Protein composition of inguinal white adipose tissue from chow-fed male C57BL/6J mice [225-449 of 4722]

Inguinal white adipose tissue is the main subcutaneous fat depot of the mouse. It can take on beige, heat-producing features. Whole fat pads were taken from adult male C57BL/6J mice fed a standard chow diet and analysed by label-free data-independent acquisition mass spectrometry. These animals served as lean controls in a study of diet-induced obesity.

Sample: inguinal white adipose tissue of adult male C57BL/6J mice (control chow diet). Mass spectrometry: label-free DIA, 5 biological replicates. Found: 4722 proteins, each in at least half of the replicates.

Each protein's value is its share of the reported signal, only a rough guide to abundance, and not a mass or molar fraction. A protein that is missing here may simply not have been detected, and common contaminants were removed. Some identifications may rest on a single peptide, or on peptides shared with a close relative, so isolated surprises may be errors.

Atp1a1: 0.055%
Actr3: 0.055%
Aqp1: 0.055%
Por: 0.054%
Myl9: 0.054%
Hsp90aa1: 0.053%
Samhd1: 0.053%
Col5a1: 0.053%
Ran: 0.053%
Sri: 0.053%
Fgb: 0.053%
Lamc1: 0.052%
Rps4x: 0.052%
Slc27a1: 0.052%
Tmem43: 0.052%
Tpm2: 0.052%
Canx: 0.052%
Ppp2cb/Ppp2ca: 0.052%
Bcap31: 0.052%
Gnai2: 0.051%
Rab5c: 0.051%
Tufm: 0.051%
Cavin2: 0.05%
Anxa1: 0.05%
Acaa2: 0.05%
Mcpt4: 0.05%
Arhgdib: 0.05%
Gnb1: 0.05%
Rpl12: 0.049%
Slc25a5: 0.049%
Ephx2: 0.049%
Vcp: 0.049%
Apoe: 0.049%
Ctsc: 0.048%
Bcat2: 0.048%
Hnrnpk: 0.048%
Vcl: 0.048%
S100a10: 0.047%
Csad: 0.047%
Bsg: 0.047%
Flna: 0.047%
Npc2: 0.047%
Atp5mf: 0.047%
Arl8a: 0.047%
Pcbp1: 0.046%
Pnp: 0.046%
Eif4a2: 0.046%
Pgrmc2: 0.046%
Ddx39b: 0.045%
Myo1c: 0.045%
Ranbp2: 0.045%
Akr1b1: 0.045%
Pcca: 0.045%
Uqcrc1: 0.045%
Pdia6: 0.045%
Cat: 0.045%
Slc25a3: 0.044%
Dhdh: 0.044%
Hadh: 0.044%
Tagln: 0.044%
Rps9: 0.044%
Sptbn1: 0.044%
Prdx5: 0.044%
Hnrnpa1: 0.043%
Eif5a: 0.043%
Ahsg: 0.043%
Eno3: 0.043%
Ogdh: 0.043%
Rpl27a: 0.043%
Myh11: 0.043%
Dpysl2: 0.043%
Calm1/Calm2/Calm3: 0.043%
Ighm: 0.042%
Arpc5: 0.042%
Ak1: 0.042%
Rpl7: 0.042%
Prdx3: 0.042%
Immt: 0.042%
Atox1: 0.042%
Capns1: 0.041%
Lamb2: 0.041%
Tgm2: 0.041%
Actn1: 0.04%
Ddx5: 0.04%
Ywhaq: 0.04%
Stip1: 0.04%
Cstb: 0.04%
Rpl11: 0.04%
Tln1: 0.04%
Srsf3: 0.039%
Coro1b: 0.039%
Rps6: 0.039%
Rpsa: 0.039%
Rps12: 0.039%
Gna11: 0.039%
Atp5pb: 0.039%
Hnrnpd: 0.039%
Tmed9: 0.039%
Bgn: 0.039%
Slc1a5: 0.039%
Rpl22: 0.038%
Fmo1: 0.038%
Sucla2: 0.038%
Ahcy: 0.038%
Dbi: 0.038%
Eef1g: 0.038%
Mybpc2: 0.038%
Gda: 0.038%
Eif4a1: 0.037%
Sdha: 0.037%
Fh: 0.037%
Rpl9: 0.037%
St13: 0.037%
Capn2: 0.037%
Apmap: 0.037%
Atp5f1c: 0.037%
Entpd2: 0.037%
Cav2: 0.037%
G6pdx: 0.037%
Lta4h: 0.036%
Rab1a: 0.036%
Mccc1: 0.036%
Hadha: 0.036%
Mif: 0.036%
Actn3: 0.036%
Rtn4: 0.036%
Serpinb6: 0.036%
Hadhb: 0.036%
Prg2: 0.036%
Cox6c: 0.036%
Gpi: 0.036%
Gsta4: 0.035%
Cmpk1: 0.035%
Serpinf2: 0.035%
Rpl18: 0.035%
Tnnc2: 0.035%
Ndufb8: 0.035%
Tpm4: 0.035%
Calu: 0.034%
Rps25: 0.034%
Gspt1: 0.034%
Rps19: 0.034%
Naxe: 0.034%
Rab7a: 0.034%
Ppp2r1a: 0.034%
Arpc2: 0.034%
Ube2v1: 0.034%
Lman2: 0.034%
Vtn: 0.034%
Ctsz: 0.034%
Lama2: 0.034%
Cap1: 0.033%
Dpep1: 0.033%
S100a4: 0.033%
Clu: 0.033%
Gpd2: 0.033%
Rps3: 0.033%
Arpc3: 0.033%
Slc25a4: 0.033%
Arpc1b: 0.033%
Csrp1: 0.032%
Hrg: 0.032%
Pafah1b2: 0.032%
Slc25a12: 0.032%
Aldh1l1: 0.032%
Gc: 0.032%
Asph: 0.032%
Ap2s1: 0.032%
Prkcsh: 0.032%
Vdac2: 0.032%
Thy1: 0.032%
Tmed10: 0.032%
Park7: 0.031%
Rplp0: 0.031%
Col14a1: 0.031%
Esyt1: 0.031%
Hdgf: 0.031%
Rpl13: 0.031%
Psma1: 0.031%
Cdc42: 0.031%
Serpinh1: 0.031%
Rpl6: 0.03%
Sdhb: 0.03%
Eef1b: 0.03%
Sh3bgrl: 0.03%
Kdm1a: 0.03%
Usp5: 0.03%
Ndufs1: 0.03%
Pck1: 0.03%
Rpn1: 0.03%
Ganab: 0.03%
Hnrnpab: 0.03%
Clec10a: 0.03%
Rab18: 0.03%
Npm1: 0.03%
Fah: 0.03%
Rps16: 0.03%
Serpinb1a: 0.03%
Atp5pd: 0.03%
Sec61b: 0.029%
Psmb6: 0.029%
Hibch: 0.029%
Ndufa13: 0.029%
Atl3: 0.029%
Echs1: 0.029%
Epb41l2: 0.029%
Gnas: 0.029%
Set: 0.029%
Ppib: 0.029%
Psma5: 0.029%
Rack1: 0.029%
Rras: 0.029%
Gsr: 0.029%
Echdc1: 0.029%
Rpl23: 0.028%
Tnni2: 0.028%
Grhpr: 0.028%
Otub1: 0.028%
Cycs: 0.028%
Dbt: 0.028%
Ndufs3: 0.028%
Ptprc: 0.028%
Rnh1: 0.028%
Vps26a: 0.028%
Hspb1: 0.028%